== Rhizobium favelukesii clpB (Chaperone protein ClpB) ==

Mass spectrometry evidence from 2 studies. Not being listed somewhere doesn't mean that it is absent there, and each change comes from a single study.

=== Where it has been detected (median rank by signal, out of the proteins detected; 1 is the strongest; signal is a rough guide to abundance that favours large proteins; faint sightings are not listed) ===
* cultured cells	#350 of 3300 (1 study)

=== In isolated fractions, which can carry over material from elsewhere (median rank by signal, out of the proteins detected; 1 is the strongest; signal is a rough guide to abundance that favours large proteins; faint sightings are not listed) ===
* cultured cells, cytosol	#130 of 1800 (1 study)
* cultured cells, membranes	#160 of 2800 (1 study)